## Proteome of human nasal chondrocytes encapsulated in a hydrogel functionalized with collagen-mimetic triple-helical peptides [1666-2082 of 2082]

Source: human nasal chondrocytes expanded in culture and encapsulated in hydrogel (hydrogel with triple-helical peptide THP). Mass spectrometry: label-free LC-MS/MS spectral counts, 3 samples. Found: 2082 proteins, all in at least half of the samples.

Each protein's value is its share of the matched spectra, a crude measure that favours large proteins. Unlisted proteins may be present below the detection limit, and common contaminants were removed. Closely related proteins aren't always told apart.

1666. RRM2B [Q7LG56]	110 ppm
1667. UBQLN2 [Q9UHD9]	110 ppm
1668. MAPK3 [P27361]	110 ppm
1669. LPAR1 [Q92633]	110 ppm
1670. AKAP8 [O43823]	110 ppm
1671. TM9SF2 [Q99805]	110 ppm
1672. ADRM1 [Q16186]	110 ppm
1673. PDXP [Q96GD0]	110 ppm
1674. SNX18 [Q96RF0]	110 ppm
1675. SPATS2 [Q86XZ4]	110 ppm
1676. PREX1 [Q8TCU6]	110 ppm
1677. GMDS [O60547]	110 ppm
1678. TNPO2 [O14787]	110 ppm
1679. GUSB [P08236]	110 ppm
1680. PROS1 [P07225]	100 ppm, found in 2 of 3
1681. PKLR [P30613]	100 ppm, found in 2 of 3
1682. GM2A [P17900]	100 ppm, found in 2 of 3
1683. MYO1E [Q12965]	100 ppm, found in 2 of 3
1684. POLR2A [P24928]	100 ppm, found in 2 of 3
1685. GJA1 [P17302]	100 ppm, found in 2 of 3
1686. FGFRL1 [Q8N441]	100 ppm, found in 2 of 3
1687. FDFT1 [P37268]	100 ppm, found in 2 of 3
1688. CHTOP [Q9Y3Y2]	100 ppm, found in 2 of 3
1689. COG4 [Q9H9E3]	100 ppm, found in 2 of 3
1690. FHOD1 [Q9Y613]	100 ppm, found in 2 of 3
1691. MCM6 [Q14566]	100 ppm, found in 2 of 3
1692. VPS26B [Q4G0F5]	100 ppm, found in 2 of 3
1693. OGT [O15294]	100 ppm, found in 2 of 3
1694. CAB39 [Q9Y376]	100 ppm, found in 2 of 3
1695. DHX29 [Q7Z478]	100 ppm, found in 2 of 3
1696. DNAJC10 [Q8IXB1]	100 ppm, found in 2 of 3
1697. NUBP1 [P53384]	100 ppm, found in 2 of 3
1698. AKT1 [P31749]	100 ppm, found in 2 of 3
1699. NUDT21 [O43809]	100 ppm, found in 2 of 3
1700. RBM26 [Q5T8P6]	100 ppm, found in 2 of 3
1701. RHOT2 [Q8IXI1]	100 ppm
1702. CNPY3 [Q9BT09]	100 ppm
1703. TGFB2 [P61812]	100 ppm
1704. PURB [Q96QR8]	100 ppm
1705. PCDHGC3 [Q9UN70]	100 ppm
1706. HCCS [P53701]	100 ppm
1707. UFC1 [Q9Y3C8]	100 ppm
1708. ARFIP1 [P53367]	100 ppm
1709. C1orf198 [Q9H425]	100 ppm
1710. GALE [Q14376]	100 ppm
1711. PELO [Q9BRX2]	100 ppm
1712. TJP2 [Q9UDY2]	100 ppm
1713. NUDT3 [O95989]	100 ppm
1714. BMP2 [P12643]	100 ppm
1715. CSNK2B [P67870]	100 ppm
1716. RALA [P11233]	100 ppm
1717. TXNDC15 [Q96J42]	100 ppm
1718. SSU72 [Q9NP77]	100 ppm
1719. STK10 [O94804]	100 ppm
1720. RNPS1 [Q15287]	100 ppm
1721. S100A16 [Q96FQ6]	100 ppm
1722. PRKRA [O75569]	100 ppm
1723. EIPR1 [Q53HC9]	100 ppm
1724. RHOC [P08134]	100 ppm
1725. H2BC11 [P06899]	100 ppm
1726. TAX1BP3 [O14907]	100 ppm
1727. SUMO2 [P61956]	100 ppm
1728. FARSA [Q9Y285]	100 ppm
1729. POLR2E [P19388]	96 ppm, found in 2 of 3
1730. TRIP12 [Q14669]	96 ppm, found in 2 of 3
1731. SNX12 [Q9UMY4]	96 ppm, found in 2 of 3
1732. MAGED1 [Q9Y5V3]	96 ppm, found in 2 of 3
1733. EIF2B5 [Q13144]	96 ppm, found in 2 of 3
1734. EFHD1 [Q9BUP0]	96 ppm, found in 2 of 3
1735. SNW1 [Q13573]	96 ppm, found in 2 of 3
1736. DDX39A [O00148]	96 ppm, found in 2 of 3
1737. MTHFD1L [Q6UB35]	96 ppm, found in 2 of 3
1738. SH3PXD2A [Q5TCZ1]	96 ppm, found in 2 of 3
1739. TIA1 [P31483]	96 ppm, found in 2 of 3
1740. AACS [Q86V21]	96 ppm, found in 2 of 3
1741. PMPCA [Q10713]	96 ppm, found in 2 of 3
1742. TIMM44 [O43615]	96 ppm, found in 2 of 3
1743. COX4I1 [P13073]	96 ppm, found in 2 of 3
1744. SART1 [O43290]	96 ppm, found in 2 of 3
1745. LOX [P28300]	96 ppm, found in 2 of 3
1746. CYP51A1 [Q16850]	96 ppm, found in 2 of 3
1747. U2SURP [O15042]	96 ppm, found in 2 of 3
1748. SNRPA [P09012]	96 ppm, found in 2 of 3
1749. MBNL1 [Q9NR56]	96 ppm, found in 2 of 3
1750. PHOSPHO1 [Q8TCT1]	96 ppm, found in 2 of 3
1751. BZW2 [Q9Y6E2]	96 ppm, found in 2 of 3
1752. CCAR2 [Q8N163]	96 ppm, found in 2 of 3
1753. THYN1 [Q9P016]	96 ppm, found in 2 of 3
1754. SKIC8 [Q9GZS3]	96 ppm, found in 2 of 3
1755. WASH4P [A8MWX3]	96 ppm, found in 2 of 3
1756. TMED7 [Q9Y3B3]	96 ppm, found in 2 of 3
1757. LGALS7 [P47929]	96 ppm, found in 2 of 3
1758. PLPBP [O94903]	96 ppm, found in 2 of 3
1759. TMSB4X [P62328]	96 ppm, found in 2 of 3
1760. PACSIN3 [Q9UKS6]	96 ppm, found in 2 of 3
1761. POTEI [P0CG38]	96 ppm, found in 2 of 3
1762. SCCPDH [Q8NBX0]	96 ppm, found in 2 of 3
1763. IVD [P26440]	96 ppm, found in 2 of 3
1764. QKI [Q96PU8]	92 ppm, found in 2 of 3
1765. NHP2 [Q9NX24]	92 ppm, found in 2 of 3
1766. GOLM2 [Q6P4E1]	92 ppm, found in 2 of 3
1767. UBA5 [Q9GZZ9]	92 ppm, found in 2 of 3
1768. WASF2 [Q9Y6W5]	92 ppm, found in 2 of 3
1769. ALDH3A1 [P30838]	92 ppm, found in 2 of 3
1770. HMGB3 [O15347]	92 ppm, found in 2 of 3
1771. USP15 [Q9Y4E8]	92 ppm, found in 2 of 3
1772. TXLNA [P40222]	92 ppm, found in 2 of 3
1773. ERLEC1 [Q96DZ1]	92 ppm, found in 2 of 3
1774. AHCYL1 [O43865]	92 ppm, found in 2 of 3
1775. TGFB1I1 [O43294]	92 ppm, found in 2 of 3
1776. PRKCA [P17252]	92 ppm, found in 2 of 3
1777. STEAP3 [Q658P3]	92 ppm, found in 2 of 3
1778. STC2 [O76061]	92 ppm, found in 2 of 3
1779. BAG3 [O95817]	92 ppm, found in 2 of 3
1780. L3HYPDH [Q96EM0]	92 ppm, found in 2 of 3
1781. AP3S1 [Q92572]	88 ppm, found in 2 of 3
1782. ISG15 [P05161]	88 ppm, found in 2 of 3
1783. TIAL1 [Q01085]	88 ppm, found in 2 of 3
1784. RAB3GAP1 [Q15042]	84 ppm, found in 2 of 3
1785. SMARCA5 [O60264]	84 ppm, found in 2 of 3
1786. CTPS1 [P17812]	84 ppm, found in 2 of 3
1787. KANK1 [Q14678]	84 ppm, found in 2 of 3
1788. ATP6V1H [Q9UI12]	84 ppm, found in 2 of 3
1789. UNC45A [Q9H3U1]	84 ppm, found in 2 of 3
1790. PRPF31 [Q8WWY3]	84 ppm, found in 2 of 3
1791. PPP2R5D [Q14738]	84 ppm, found in 2 of 3
1792. HIP1R [O75146]	84 ppm, found in 2 of 3
1793. APPL1 [Q9UKG1]	84 ppm, found in 2 of 3
1794. OPLAH [O14841]	84 ppm, found in 2 of 3
1795. AKAP9 [Q99996]	84 ppm, found in 2 of 3
1796. TRIOBP [Q9H2D6]	84 ppm, found in 2 of 3
1797. ACSL4 [O60488]	84 ppm, found in 2 of 3
1798. EIF4A3 [P38919]	84 ppm, found in 2 of 3
1799. CCDC8 [Q9H0W5]	84 ppm, found in 2 of 3
1800. TSG101 [Q99816]	84 ppm, found in 2 of 3
1801. CSTF3 [Q12996]	84 ppm, found in 2 of 3
1802. FBN2 [P35556]	84 ppm, found in 2 of 3
1803. TBCD [Q9BTW9]	84 ppm, found in 2 of 3
1804. STXBP3 [O00186]	84 ppm, found in 2 of 3
1805. OPA1 [O60313]	84 ppm, found in 2 of 3
1806. PIGT [Q969N2]	83 ppm
1807. CYB5B [O43169]	83 ppm
1808. SUMF1 [Q8NBK3]	83 ppm
1809. SF3B5 [Q9BWJ5]	83 ppm
1810. F13A1 [P00488]	83 ppm
1811. MARCKSL1 [P49006]	83 ppm
1812. PPP3R1 [P63098]	83 ppm
1813. IGFBP6 [P24592]	83 ppm
1814. sp[31]	83 ppm
1815. DNPEP [Q9ULA0]	83 ppm
1816. PLP2 [Q04941]	83 ppm
1817. BROX [Q5VW32]	83 ppm
1818. HINT2 [Q9BX68]	83 ppm
1819. TPP1 [O14773]	83 ppm
1820. MECP2 [P51608]	83 ppm
1821. EIF2D [P41214]	83 ppm
1822. OSTC [Q9NRP0]	83 ppm
1823. SNRPB [P14678]	83 ppm
1824. KLC2 [Q9H0B6]	83 ppm
1825. FHIP2A [Q5W0V3]	83 ppm
1826. TOMM22 [Q9NS69]	83 ppm
1827. PANK4 [Q9NVE7]	83 ppm
1828. LSM6 [P62312]	83 ppm
1829. FIS1 [Q9Y3D6]	83 ppm
1830. CARHSP1 [Q9Y2V2]	83 ppm
1831. GNA13 [Q14344]	83 ppm
1832. CHSY1 [Q86X52]	83 ppm
1833. NDUFB10 [O96000]	83 ppm
1834. SHMT1 [P34896]	83 ppm
1835. CPT1A [P50416]	83 ppm
1836. ACP2 [P11117]	83 ppm
1837. MTMR6 [Q9Y217]	83 ppm
1838. MBOAT7 [Q96N66]	83 ppm
1839. GRN [P28799]	83 ppm
1840. ATOX1 [O00244]	83 ppm
1841. HLA-B [P01889]	83 ppm
1842. KIF13B [Q9NQT8]	83 ppm
1843. RELA [Q04206]	83 ppm
1844. UCHL5 [Q9Y5K5]	83 ppm
1845. NAXE [Q8NCW5]	83 ppm
1846. PPP1R9B [Q96SB3]	79 ppm, found in 2 of 3
1847. PTK2 [Q05397]	79 ppm, found in 2 of 3
1848. YY1 [P25490]	79 ppm, found in 2 of 3
1849. UBE2L3 [P68036]	79 ppm, found in 2 of 3
1850. TRIP6 [Q15654]	79 ppm, found in 2 of 3
1851. SPTLC1 [O15269]	79 ppm, found in 2 of 3
1852. RAE1 [P78406]	79 ppm, found in 2 of 3
1853. UBE3A [Q05086]	79 ppm, found in 2 of 3
1854. MTAP [Q13126]	79 ppm, found in 2 of 3
1855. BAG6 [P46379]	79 ppm, found in 2 of 3
1856. MAP2K1 [Q02750]	79 ppm, found in 2 of 3
1857. AARSD1 [Q9BTE6]	79 ppm, found in 2 of 3
1858. RAB23 [Q9ULC3]	79 ppm, found in 2 of 3
1859. PRKAA1 [Q13131]	79 ppm, found in 2 of 3
1860. TIMM50 [Q3ZCQ8]	79 ppm, found in 2 of 3
1861. LXN [Q9BS40]	79 ppm, found in 2 of 3
1862. SLC25A13 [Q9UJS0]	79 ppm, found in 2 of 3
1863. ADPRS [Q9NX46]	79 ppm, found in 2 of 3
1864. MAP2K2 [P36507]	79 ppm, found in 2 of 3
1865. TBL1XR1 [Q9BZK7]	79 ppm, found in 2 of 3
1866. ROCK1 [Q13464]	79 ppm, found in 2 of 3
1867. APOL2 [Q9BQE5]	79 ppm, found in 2 of 3
1868. CYTL1 [Q9NRR1]	79 ppm, found in 2 of 3
1869. ACOT9 [Q9Y305]	79 ppm, found in 2 of 3
1870. PPCS [Q9HAB8]	79 ppm, found in 2 of 3
1871. BUD31 [P41223]	79 ppm, found in 2 of 3
1872. PPP1R14B [Q96C90]	79 ppm, found in 2 of 3
1873. MAPRE3 [Q9UPY8]	79 ppm, found in 2 of 3
1874. H2AZ1 [P0C0S5]	79 ppm, found in 2 of 3
1875. UNC5C [O95185]	79 ppm, found in 2 of 3
1876. ARFGAP2 [Q8N6H7]	79 ppm, found in 2 of 3
1877. MVB12A [Q96EY5]	79 ppm, found in 2 of 3
1878. HSD17B12 [Q53GQ0]	79 ppm, found in 2 of 3
1879. ARMCX3 [Q9UH62]	79 ppm, found in 2 of 3
1880. NTMT1 [Q9BV86]	79 ppm, found in 2 of 3
1881. ZC3H14 [Q6PJT7]	79 ppm, found in 2 of 3
1882. GALK1 [P51570]	79 ppm, found in 2 of 3
1883. UBAP2 [Q5T6F2]	79 ppm, found in 2 of 3
1884. MAP4K4 [O95819]	79 ppm, found in 2 of 3
1885. EFS [O43281]	79 ppm, found in 2 of 3
1886. PTTG1IP [P53801]	78 ppm, found in 2 of 3
1887. MAGOHB [Q96A72]	78 ppm, found in 2 of 3
1888. RBBP7 [Q16576]	78 ppm, found in 2 of 3
1889. URI1 [O94763]	78 ppm, found in 2 of 3
1890. GRB2 [P62993]	78 ppm, found in 2 of 3
1891. ALDH3A2 [P51648]	78 ppm, found in 2 of 3
1892. PAF1 [Q8N7H5]	78 ppm, found in 2 of 3
1893. KDSR [Q06136]	78 ppm, found in 2 of 3
1894. WBP11 [Q9Y2W2]	78 ppm, found in 2 of 3
1895. LGMN [Q99538]	78 ppm, found in 2 of 3
1896. UBXN4 [Q92575]	78 ppm, found in 2 of 3
1897. DAG1 [Q14118]	78 ppm, found in 2 of 3
1898. UBA3 [Q8TBC4]	78 ppm, found in 2 of 3
1899. SRPK1 [Q96SB4]	78 ppm, found in 2 of 3
1900. CPPED1 [Q9BRF8]	78 ppm, found in 2 of 3
1901. MAGT1 [Q9H0U3]	78 ppm, found in 2 of 3
1902. EIF1 [P41567]	78 ppm, found in 2 of 3
1903. DIABLO [Q9NR28]	78 ppm, found in 2 of 3
1904. SPCS3 [P61009]	78 ppm, found in 2 of 3
1905. CSNK2A1 [P68400]	78 ppm, found in 2 of 3
1906. ABCB6 [Q9NP58]	78 ppm, found in 2 of 3
1907. C1QBP [Q07021]	78 ppm, found in 2 of 3
1908. MRPS31 [Q92665]	78 ppm, found in 2 of 3
1909. EIF2B4 [Q9UI10]	78 ppm, found in 2 of 3
1910. PDAP1 [Q13442]	78 ppm, found in 2 of 3
1911. CBR3 [O75828]	78 ppm, found in 2 of 3
1912. CCDC6 [Q16204]	78 ppm, found in 2 of 3
1913. GFM1 [Q96RP9]	78 ppm, found in 2 of 3
1914. STRN3 [Q13033]	74 ppm, found in 2 of 3
1915. SLC29A1 [Q99808]	74 ppm, found in 2 of 3
1916. PDS5A [Q29RF7]	74 ppm, found in 2 of 3
1917. CEP170 [Q5SW79]	74 ppm, found in 2 of 3
1918. CDV3 [Q9UKY7]	74 ppm, found in 2 of 3
1919. NDUFS6 [O75380]	74 ppm, found in 2 of 3
1920. PDCD6 [O75340]	74 ppm, found in 2 of 3
1921. TIGAR [Q9NQ88]	74 ppm, found in 2 of 3
1922. TPP2 [P29144]	74 ppm, found in 2 of 3
1923. OSTF1 [Q92882]	74 ppm, found in 2 of 3
1924. MIA2 [Q96PC5]	74 ppm, found in 2 of 3
1925. IGSF8 [Q969P0]	74 ppm, found in 2 of 3
1926. ARIH1 [Q9Y4X5]	74 ppm, found in 2 of 3
1927. ILVBL [A1L0T0]	74 ppm, found in 2 of 3
1928. DFFA [O00273]	74 ppm, found in 2 of 3
1929. IMPDH1 [P20839]	74 ppm, found in 2 of 3
1930. FGFBP2 [Q9BYJ0]	74 ppm, found in 2 of 3
1931. DCTD [P32321]	74 ppm, found in 2 of 3
1932. TMX2 [Q9Y320]	74 ppm, found in 2 of 3
1933. FABP7 [O15540]	74 ppm, found in 2 of 3
1934. GNE [Q9Y223]	74 ppm, found in 2 of 3
1935. ZNF207 [O43670]	74 ppm, found in 2 of 3
1936. DYNLRB1 [Q9NP97]	74 ppm, found in 2 of 3
1937. ABI1 [Q8IZP0]	74 ppm, found in 2 of 3
1938. NIF3L1 [Q9GZT8]	74 ppm, found in 2 of 3
1939. DOK1 [Q99704]	74 ppm, found in 2 of 3
1940. BMP1 [P13497]	74 ppm, found in 2 of 3
1941. TRAP1 [Q12931]	74 ppm, found in 2 of 3
1942. SLTM [Q9NWH9]	74 ppm, found in 2 of 3
1943. NPEPL1 [Q8NDH3]	74 ppm, found in 2 of 3
1944. LANCL2 [Q9NS86]	62 ppm, found in 2 of 3
1945. MAN1B1 [Q9UKM7]	62 ppm, found in 2 of 3
1946. WDR36 [Q8NI36]	62 ppm, found in 2 of 3
1947. COASY [Q13057]	62 ppm, found in 2 of 3
1948. CDC5L [Q99459]	62 ppm, found in 2 of 3
1949. FHL2 [Q14192]	62 ppm, found in 2 of 3
1950. RMDN1 [Q96DB5]	62 ppm, found in 2 of 3
1951. TMEM33 [P57088]	62 ppm, found in 2 of 3
1952. PARP4 [Q9UKK3]	62 ppm, found in 2 of 3
1953. PES1 [O00541]	62 ppm, found in 2 of 3
1954. SACM1L [Q9NTJ5]	62 ppm, found in 2 of 3
1955. EMC1 [Q8N766]	62 ppm, found in 2 of 3
1956. ARF6 [P62330]	62 ppm, found in 2 of 3
1957. MRPL38 [Q96DV4]	62 ppm, found in 2 of 3
1958. PPP4R1 [Q8TF05]	62 ppm, found in 2 of 3
1959. SCRN2 [Q96FV2]	62 ppm, found in 2 of 3
1960. DTYMK [P23919]	62 ppm, found in 2 of 3
1961. MAP1S [Q66K74]	62 ppm, found in 2 of 3
1962. NOG [Q13253]	62 ppm, found in 2 of 3
1963. TJP1 [Q07157]	62 ppm, found in 2 of 3
1964. RNF214 [Q8ND24]	62 ppm, found in 2 of 3
1965. POLR2B [P30876]	62 ppm, found in 2 of 3
1966. DRG1 [Q9Y295]	62 ppm, found in 2 of 3
1967. ANKFY1 [Q9P2R3]	62 ppm, found in 2 of 3
1968. CDK6 [Q00534]	62 ppm, found in 2 of 3
1969. COG1 [Q8WTW3]	62 ppm, found in 2 of 3
1970. CDK9 [P50750]	62 ppm, found in 2 of 3
1971. DGKA [P23743]	62 ppm, found in 2 of 3
1972. SMARCE1 [Q969G3]	62 ppm, found in 2 of 3
1973. FAM120B [Q96EK7]	62 ppm, found in 2 of 3
1974. STAM2 [O75886]	62 ppm, found in 2 of 3
1975. SEC24B [O95487]	62 ppm, found in 2 of 3
1976. NCBP1 [Q09161]	62 ppm, found in 2 of 3
1977. PSPC1 [Q8WXF1]	62 ppm, found in 2 of 3
1978. EPHB3 [P54753]	62 ppm, found in 2 of 3
1979. PRPSAP1 [Q14558]	62 ppm, found in 2 of 3
1980. PPP2R2A [P63151]	62 ppm, found in 2 of 3
1981. NAT10 [Q9H0A0]	62 ppm, found in 2 of 3
1982. ADD1 [P35611]	62 ppm, found in 2 of 3
1983. QNG1 [Q5T6V5]	62 ppm, found in 2 of 3
1984. Q6ZSR9 Uncharacterized protein FLJ45252	62 ppm, found in 2 of 3
1985. COG3 [Q96JB2]	62 ppm, found in 2 of 3
1986. TMEM165 [Q9HC07]	62 ppm, found in 2 of 3
1987. VWA1 [Q6PCB0]	62 ppm, found in 2 of 3
1988. LYPLA1 [O75608]	62 ppm, found in 2 of 3
1989. ABCD1 [P33897]	62 ppm, found in 2 of 3
1990. HDAC6 [Q9UBN7]	62 ppm, found in 2 of 3
1991. PPIP5K2 [O43314]	62 ppm, found in 2 of 3
1992. RTCA [O00442]	62 ppm, found in 2 of 3
1993. EEF2K [O00418]	62 ppm, found in 2 of 3
1994. UBE4A [Q14139]	62 ppm, found in 2 of 3
1995. YAP1 [P46937]	62 ppm, found in 2 of 3
1996. GAK [O14976]	62 ppm, found in 2 of 3
1997. PCBP3 [P57721]	62 ppm, found in 2 of 3
1998. AGO2 [Q9UKV8]	62 ppm, found in 2 of 3
1999. ARL8A/ARL8B [Q96BM9]	62 ppm, found in 2 of 3
2000. ANKRD17 [O75179]	57 ppm, found in 2 of 3
2001. CYRIB [Q9NUQ9]	57 ppm, found in 2 of 3
2002. FAF2 [Q96CS3]	57 ppm, found in 2 of 3
2003. SLC26A2 [P50443]	57 ppm, found in 2 of 3
2004. EIF2B1 [Q14232]	57 ppm, found in 2 of 3
2005. GRSF1 [Q12849]	57 ppm, found in 2 of 3
2006. ADAMTS4 [O75173]	57 ppm, found in 2 of 3
2007. FNTA [P49354]	57 ppm, found in 2 of 3
2008. ASPSCR1 [Q9BZE9]	57 ppm, found in 2 of 3
2009. H1-1 [Q02539]	57 ppm, found in 2 of 3
2010. NELFE [P18615]	57 ppm, found in 2 of 3
2011. LSM7 [Q9UK45]	57 ppm, found in 2 of 3
2012. NTPCR [Q9BSD7]	57 ppm, found in 2 of 3
2013. RFC1 [P35251]	57 ppm, found in 2 of 3
2014. SF3A3 [Q12874]	57 ppm, found in 2 of 3
2015. ATG3 [Q9NT62]	57 ppm, found in 2 of 3
2016. H2AX [P16104]	57 ppm, found in 2 of 3
2017. TOMM34 [Q15785]	57 ppm, found in 2 of 3
2018. ARHGEF18 [Q6ZSZ5]	57 ppm, found in 2 of 3
2019. SLC30A1 [Q9Y6M5]	57 ppm, found in 2 of 3
2020. SQSTM1 [Q13501]	57 ppm, found in 2 of 3
2021. PLCB3 [Q01970]	57 ppm, found in 2 of 3
2022. GALNT6 [Q8NCL4]	57 ppm, found in 2 of 3
2023. POFUT2 [Q9Y2G5]	57 ppm, found in 2 of 3
2024. TBC1D23 [Q9NUY8]	57 ppm, found in 2 of 3
2025. PFDN4 [Q9NQP4]	57 ppm, found in 2 of 3
2026. MINPP1 [Q9UNW1]	57 ppm, found in 2 of 3
2027. TOM1 [O60784]	57 ppm, found in 2 of 3
2028. TNFAIP6 [P98066]	57 ppm, found in 2 of 3
2029. ACSL1 [P33121]	57 ppm, found in 2 of 3
2030. PMPCB [O75439]	57 ppm, found in 2 of 3
2031. CBFB [Q13951]	57 ppm, found in 2 of 3
2032. KLC4 [Q9NSK0]	57 ppm, found in 2 of 3
2033. MYG1 [Q9HB07]	57 ppm, found in 2 of 3
2034. ATP6V1E1 [P36543]	57 ppm, found in 2 of 3
2035. SLC27A4 [Q6P1M0]	57 ppm, found in 2 of 3
2036. SCUBE1 [Q8IWY4]	57 ppm, found in 2 of 3
2037. NAPG [Q99747]	57 ppm, found in 2 of 3
2038. CLIC3 [O95833]	57 ppm, found in 2 of 3
2039. KCTD12 [Q96CX2]	57 ppm, found in 2 of 3
2040. NHLRC2 [Q8NBF2]	57 ppm, found in 2 of 3
2041. SIRPA [P78324]	57 ppm, found in 2 of 3
2042. HECTD1 [Q9ULT8]	57 ppm, found in 2 of 3
2043. PRCP [P42785]	57 ppm, found in 2 of 3
2044. PLXDC2 [Q6UX71]	57 ppm, found in 2 of 3
2045. SCRG1 [O75711]	57 ppm, found in 2 of 3
2046. RABEP1 [Q15276]	57 ppm, found in 2 of 3
2047. RTKN [Q9BST9]	57 ppm, found in 2 of 3
2048. STAU1 [O95793]	57 ppm, found in 2 of 3
2049. RBMS1 [P29558]	57 ppm, found in 2 of 3
2050. NPTN [Q9Y639]	57 ppm, found in 2 of 3
2051. HHIPL2 [Q6UWX4]	57 ppm, found in 2 of 3
2052. SDHB [P21912]	57 ppm, found in 2 of 3
2053. EFHD2 [Q96C19]	57 ppm, found in 2 of 3
2054. AP3M1 [Q9Y2T2]	57 ppm, found in 2 of 3
2055. RP2 [O75695]	57 ppm, found in 2 of 3
2056. SLC44A1 [Q8WWI5]	57 ppm, found in 2 of 3
2057. KCNMA1 [Q12791]	57 ppm, found in 2 of 3
2058. DCAF8 [Q5TAQ9]	57 ppm, found in 2 of 3
2059. IST1 [P53990]	57 ppm, found in 2 of 3
2060. PRPF4 [O43172]	57 ppm, found in 2 of 3
2061. PTBP3 [O95758]	57 ppm, found in 2 of 3
2062. TSFM [P43897]	57 ppm, found in 2 of 3
2063. CHST11 [Q9NPF2]	57 ppm, found in 2 of 3
2064. OSGEP [Q9NPF4]	57 ppm, found in 2 of 3
2065. DERA [Q9Y315]	57 ppm, found in 2 of 3
2066. SLAIN2 [Q9P270]	57 ppm, found in 2 of 3
2067. SAP18 [O00422]	57 ppm, found in 2 of 3
2068. SNAP23 [O00161]	57 ppm, found in 2 of 3
2069. RTF2 [Q9BY42]	57 ppm, found in 2 of 3
2070. ITM2B [Q9Y287]	57 ppm, found in 2 of 3
2071. PYCR3 [Q53H96]	57 ppm, found in 2 of 3
2072. NIT1 [Q86X76]	57 ppm, found in 2 of 3
2073. SRSF5 [Q13243]	57 ppm, found in 2 of 3
2074. PIP4K2C [Q8TBX8]	57 ppm, found in 2 of 3
2075. STUB1 [Q9UNE7]	57 ppm, found in 2 of 3
2076. NEXN [Q0ZGT2]	57 ppm, found in 2 of 3
2077. SUPT5H [O00267]	57 ppm, found in 2 of 3
2078. CC2D1A [Q6P1N0]	57 ppm, found in 2 of 3
2079. PLIN2 [Q99541]	57 ppm, found in 2 of 3
2080. CRELD1 [Q96HD1]	57 ppm, found in 2 of 3
2081. NUDT9 [Q9BW91]	57 ppm, found in 2 of 3
2082. TAPBP [O15533]	57 ppm, found in 2 of 3